== ftsE (Cell division ABC transporter, ATP-binding protein FtsE) in Pseudomonas putida ==

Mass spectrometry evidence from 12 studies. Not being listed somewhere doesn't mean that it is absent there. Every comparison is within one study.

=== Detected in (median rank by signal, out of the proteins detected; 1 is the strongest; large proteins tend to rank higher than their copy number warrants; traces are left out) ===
- cultured cells | rank 1100 of 2100 (12 studies, middle half 1000 to 1300)

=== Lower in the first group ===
- Pseudomonas putida KT2440 CRISPRi strains engineered for isoprenol production; CRISPRi PP_0368+PP_0437 vs control strain: 1.6× (n=3)
- Pseudomonas putida KT2440 CRISPRi strains engineered for isoprenol production; CRISPRi PP_0368+PP_0528+PP_0812 vs control strain: 2.2× (n=3)
- Pseudomonas putida KT2440 CRISPRi strains engineered for isoprenol production; CRISPRi PP_0812+PP_0813+PP_1317 vs control strain: 1.5× (n=3)
- Pseudomonas putida KT2440 CRISPRi strains engineered for isoprenol production; CRISPRi PP_0812+PP_0813+PP_4189 vs control strain: 1.6× (n=3)